**PPIL1 – Peptidyl-prolyl cis-trans isomerase in Equus caballus**

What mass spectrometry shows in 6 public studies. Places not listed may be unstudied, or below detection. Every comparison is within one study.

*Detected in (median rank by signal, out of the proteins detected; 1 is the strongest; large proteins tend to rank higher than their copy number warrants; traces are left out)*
articular cartilage [rank 850 of 3000 (1 study)]
superficial digital flexor tendon [rank 1200 of 4600 (1 study)]
deep digital flexor tendon [rank 1400 of 3900 (1 study)]
common digital extensor tendon [rank 1400 of 3800 (1 study)]
left atrium [rank 1400 of 3100 (3 studies, 1200 to 1900)]
right atrium [rank 1600 of 3900 (2 studies, 1300 to 1900)]
left ventricle [rank 1600 of 3600 (2 studies, 1300 to 1900)]
right ventricle [rank 1900 of 4600 (1 study)]
myofibroblasts [rank 1600 of 3200 (1 study)]